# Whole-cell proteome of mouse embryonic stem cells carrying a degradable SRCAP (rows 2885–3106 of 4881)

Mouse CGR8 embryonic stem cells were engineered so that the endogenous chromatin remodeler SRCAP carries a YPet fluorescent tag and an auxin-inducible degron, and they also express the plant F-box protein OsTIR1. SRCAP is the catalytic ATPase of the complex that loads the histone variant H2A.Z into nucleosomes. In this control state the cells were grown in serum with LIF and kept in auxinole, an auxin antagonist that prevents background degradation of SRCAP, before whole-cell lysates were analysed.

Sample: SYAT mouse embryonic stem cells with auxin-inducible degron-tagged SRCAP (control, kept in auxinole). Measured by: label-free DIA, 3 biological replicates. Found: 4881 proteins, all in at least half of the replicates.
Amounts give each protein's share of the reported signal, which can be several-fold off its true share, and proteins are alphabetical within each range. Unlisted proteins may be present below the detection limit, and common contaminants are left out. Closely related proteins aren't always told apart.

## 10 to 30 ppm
- 4931406C07Rik RIKEN cDNA 4931406C07 gene
- Aarsd1 Alanyl-tRNA editing protein Aarsd1
- Acaa2 3-ketoacyl-CoA thiolase, mitochondrial
- Acot2 Acyl-coenzyme A thioesterase 2, mitochondrial
- Acsl1 Long-chain-fatty-acid--CoA ligase 1
- Adat1 tRNA-specific adenosine deaminase 1
- Adpgk ADP-dependent glucokinase
- Anapc4 Anaphase-promoting complex subunit 4
- Ankrd28 Serine/threonine-protein phosphatase 6 regulatory ankyrin repeat subunit A
- Apeh Acylamino-acid-releasing enzyme
- Arid3b AT-rich interactive domain-containing protein 3B
- Arl1 ADP-ribosylation factor-like protein 1
- Atl3 Atlastin-3
- Atp13a1 Endoplasmic reticulum transmembrane helix translocase
- Atp6v1c1 V-type proton ATPase subunit C 1
- Atp6v1h V-type proton ATPase subunit H
- Atr Serine/threonine-protein kinase ATR
- Atxn7l2 Ataxin 7-like 2
- Baiap2 BAR/IMD domain-containing adapter protein 2
- Bcap31 B-cell receptor-associated protein 31
- Bcas3 BCAS3 microtubule associated cell migration factor
- Bod1l Biorientation of chromosomes in cell division protein 1-like 1
- Brcc3 Lys-63-specific deubiquitinase BRCC36
- Brd8 Bromodomain-containing protein 8
- Bud23 18S rRNA (guanine-N(7))-methyltransferase
- Ca4 Carbonic anhydrase 4
- Camk2d Calcium/calmodulin-dependent protein kinase type II subunit delta
- Camk2g Calcium/calmodulin-dependent protein kinase type II subunit gamma
- Ccdc47 PAT complex subunit CCDC47
- Ccdc6 Coiled-coil domain-containing protein 6
- Ccnh Cyclin-H
- Cdc40 Pre-mRNA-processing factor 17
- Cenpe Centromere-associated protein E
- Chaf1b Chromatin assembly factor 1 subunit B
- Chchd3 MICOS complex subunit Mic19
- Chp1 Calcineurin B homologous protein 1
- Clasp2 CLIP-associating protein 2
- Cnpy4 Protein canopy homolog 4
- Commd3 COMM domain-containing protein 3
- Commd9 COMM domain-containing protein 9
- Cope Coatomer subunit epsilon
- Csnk1g1 Casein kinase I isoform gamma-1
- Ctc1 CST complex subunit CTC1
- Ctps2 CTP synthase 2
- Ctsz Cathepsin Z
- Cwc25 Pre-mRNA-splicing factor CWC25 homolog
- Daxx Death domain-associated protein 6
- Dcaf12l1 DDB1- and CUL4-associated factor 12-like protein 1
- Ddx49 Probable ATP-dependent RNA helicase DDX49
- Dhcr24 Delta(24)-sterol reductase
- Dhx29 ATP-dependent RNA helicase DHX29
- Dnajc19 Mitochondrial import inner membrane translocase subunit TIM14
- Dnajc21 DnaJ homolog subfamily C member 21
- Dpm1 Dolichol-phosphate mannosyltransferase subunit 1
- Dtd2 D-aminoacyl-tRNA deacylase 2
- Dvl2 Segment polarity protein dishevelled homolog DVL-2
- Dync1i2 Cytoplasmic dynein 1 intermediate chain 2
- Exoc8 Exocyst complex component 8
- Fah Fumarylacetoacetase
- Fam3c Protein FAM3C
- Fignl1 Fidgetin-like protein 1
- Folr1 Folate receptor alpha
- Fpgs Folylpolyglutamate synthase, mitochondrial
- Gfm2 Ribosome-releasing factor 2, mitochondrial
- Ggct Gamma-glutamylcyclotransferase
- Gins1 DNA replication complex GINS protein PSF1
- Gns N-acetylglucosamine-6-sulfatase
- Gprasp1 G-protein coupled receptor-associated sorting protein 1
- Gpx3 Glutathione peroxidase 3
- Grn Progranulin
- Gss Glutathione synthetase
- Gtf3c4 General transcription factor 3C polypeptide 4
- Haus6 HAUS augmin-like complex, subunit 6
- Hmgcl Hydroxymethylglutaryl-CoA lyase, mitochondrial
- Hsd17b11 Estradiol 17-beta-dehydrogenase 11
- Hspa13 Heat shock 70 kDa protein 13
- Hspa2 Heat shock-related 70 kDa protein 2
- Ilkap Integrin-linked kinase-associated serine/threonine phosphatase 2C
- Ipo8 Importin-8
- Itga5 Integrin alpha-5
- Jade3 Protein Jade-3
- Kansl3 KAT8 regulatory NSL complex subunit 3
- Kdm2b Lysine-specific demethylase 2B
- Kdm6b Lysine-specific demethylase 6B
- Kgd4 Alpha-ketoglutarate dehydrogenase component 4
- Kifc5b Kinesin-like protein
- Lad1 Ladinin-1
- Lama5 Laminin subunit alpha-5
- Maco1 Macoilin
- Mafg Transcription factor MafG
- Mapkapk3 MAP kinase-activated protein kinase 3
- Med1 Mediator of RNA polymerase II transcription subunit 1
- Melk Maternal embryonic leucine zipper kinase
- Men1 Menin
- Mepce 7SK snRNA methylphosphate capping enzyme
- Mindy3 Ubiquitin carboxyl-terminal hydrolase MINDY-3
- Mpi Mannose-6-phosphate isomerase
- Mpst 3-mercaptopyruvate sulfurtransferase
- Mri1 Methylthioribose-1-phosphate isomerase
- Mrpl14 Large ribosomal subunit protein uL14m
- Mrpl20 Large ribosomal subunit protein bL20m
- Mrpl27 Large ribosomal subunit protein bL27m
- Mrpl28 Large ribosomal subunit protein bL28m
- Mrpl50 Large ribosomal subunit protein mL50
- Mrps14 Small ribosomal subunit protein uS14m
- Mrps18a Large ribosomal subunit protein mL66
- Mrps18c Small ribosomal subunit protein bS18m
- Mrps26 Small ribosomal subunit protein mS26
- Mrps35 Small ribosomal subunit protein mS35
- Mtch1 Mitochondrial carrier homolog 1
- Mtfr1l Mitochondrial fission regulator 1-like
- Mycbp2 E3 ubiquitin-protein ligase MYCBP2
- Myo6 Unconventional myosin-VI
- Ncstn Nicastrin
- Ndel1 Nuclear distribution protein nudE-like 1
- Ndufb10 NADH dehydrogenase [ubiquinone] 1 beta subcomplex subunit 10
- Ndufb3 NADH dehydrogenase [ubiquinone] 1 beta subcomplex subunit 3
- Ndufc2 NADH dehydrogenase [ubiquinone] 1 subunit C2
- Ndufs3 NADH dehydrogenase [ubiquinone] iron-sulfur protein 3, mitochondrial
- Ndufs5 NADH dehydrogenase [ubiquinone] iron-sulfur protein 5
- Nedd4l E3 ubiquitin-protein ligase NEDD4-like
- Nepro Nucleolus and neural progenitor protein
- Nif3l1 NIF3-like protein 1
- Nmnat1 Nicotinamide/nicotinic acid mononucleotide adenylyltransferase 1
- Nrde2 Nuclear exosome regulator NRDE2
- Nsrp1 Nuclear speckle splicing regulatory protein 1
- Ntan1 Protein N-terminal asparagine amidohydrolase
- Nup37 Nucleoporin Nup37
- Odf2 Outer dense fiber protein 2
- Orc2 Origin recognition complex subunit 2
- Orc4 Origin recognition complex subunit 4
- Paip1 Polyadenylate-binding protein-interacting protein 1
- Palld Palladin
- Patl1 Protein PAT1 homolog 1
- Pcnt Pericentrin
- Pcyt2 Ethanolamine-phosphate cytidylyltransferase
- Pdk1 [Pyruvate dehydrogenase (acetyl-transferring)] kinase isozyme 1, mitochondrial
- Pelo Protein pelota homolog
- Phip PH-interacting protein
- Picalm Phosphatidylinositol-binding clathrin assembly protein
- Pitpna Phosphatidylinositol transfer protein alpha isoform
- Plxnb2 Plexin-B2
- Polr2h DNA-directed RNA polymerases I, II, and III subunit RPABC3
- Ppp1r8 Nuclear inhibitor of protein phosphatase 1
- Ppp6r3 Serine/threonine-protein phosphatase 6 regulatory subunit 3
- Prkci Protein kinase C iota type
- Prmt3 Protein arginine N-methyltransferase 3
- Prorsd1 Prolyl-tRNA synthetase associated domain-containing protein 1
- Ptpn6 Tyrosine-protein phosphatase non-receptor type 6
- Pura Transcriptional activator protein Pur-alpha
- Q80WR5 UPF0688 protein C1orf174 homolog
- Q922M7 Ashwin
- Rabep2 Rab GTPase-binding effector protein 2
- Rabggta Geranylgeranyl transferase type-2 subunit alpha
- Rap1gds1 Rap1 GTPase-GDP dissociation stimulator 1
- Rap2c Ras-related protein Rap-2c
- Rbm6 RNA-binding motif protein 6
- Rbms1 RNA-binding motif, single-stranded-interacting protein 1
- Rcn1 Reticulocalbin-1
- Rheb GTP-binding protein Rheb
- Riox2 Ribosomal oxygenase 2
- Rlf Rearranged L-myc fusion sequence
- Rnf169 E3 ubiquitin-protein ligase RNF169
- Rnf213 E3 ubiquitin-protein ligase RNF213
- Rpp38 Ribonuclease P protein subunit p38
- Rpusd4 Pseudouridylate synthase RPUSD4, mitochondrial
- Rrp36 Ribosomal RNA processing protein 36 homolog
- S100a11 Protein S100-A11
- Sall1 Sal-like protein 1
- Sall2 Sal-like protein 2
- Sars2 Serine--tRNA ligase, mitochondrial
- Sephs2 Selenide, water dikinase 2
- Sirt1 NAD-dependent protein deacetylase sirtuin-1
- Skic8 Superkiller complex protein 8
- Slc4a1ap Solute carrier family 4 (anion exchanger), member 1, adaptor protein
- Smad4 Mothers against decapentaplegic homolog 4
- Snx6 Sorting nexin-6
- Spcs3 Signal peptidase complex subunit 3
- Spry4 Protein sprouty homolog 4
- Sra1 Steroid receptor RNA activator 1
- Srprb Signal recognition particle receptor subunit beta
- Ssbp2/Ssbp3 Single-stranded DNA-binding protein 2
- Stmn2 Stathmin-2
- Strip1 Striatin-interacting protein 1
- Stxbp2 Syntaxin-binding protein 2
- Supv3l1 ATP-dependent RNA helicase SUPV3L1, mitochondrial
- Syne2 Nesprin-2
- Taf1a TATA box-binding protein-associated factor RNA polymerase I subunit A
- Taf1c TATA box-binding protein-associated factor RNA polymerase I subunit C
- Taf5 Transcription initiation factor TFIID subunit 5
- Tbce Tubulin-specific chaperone E
- Tdp1 Tyrosyl-DNA phosphodiesterase 1
- Timm23 Mitochondrial import inner membrane translocase subunit Tim23
- Tmco1 Calcium load-activated calcium channel
- Tmem87a Transmembrane protein 87A
- Tmx3 Protein disulfide-isomerase TMX3
- Tns3 Tensin-3
- Tollip Toll-interacting protein
- Tomm20 Mitochondrial import receptor subunit TOM20 homolog
- Tpmt Thiopurine S-methyltransferase
- Trh Pro-thyrotropin-releasing hormone
- Triobp TRIO and F-actin-binding protein
- Trip6 Thyroid receptor-interacting protein 6
- Trub1 Pseudouridylate synthase TRUB1
- Tsen2 tRNA-splicing endonuclease subunit Sen2
- Ube2b Ubiquitin-conjugating enzyme E2 B
- Ubp1 Upstream-binding protein 1
- Uhrf2 E3 ubiquitin-protein ligase UHRF2
- Uqcrh Cytochrome b-c1 complex subunit 6, mitochondrial
- Urb2 URB2 ribosome biogenesis 2 homolog (S. cerevisiae)
- Usp38 Ubiquitin carboxyl-terminal hydrolase 38
- Utrn Utrophin
- Vamp3 Vesicle-associated membrane protein 3
- Vma22 Vacuolar ATPase assembly protein VMA22
- Vps33b Vacuolar protein sorting-associated protein 33B
- Wdr55 WD repeat-containing protein 55
- Yes1 Tyrosine-protein kinase Yes
- Zbtb10 Zinc finger and BTB domain-containing 10
- Zc3h4 Zinc finger CCCH domain-containing protein 4
- Zfc3h1 Zinc finger, C3H1-type-containing
- Zfp532 Zinc finger protein 532
- Znf219 Zinc finger protein 219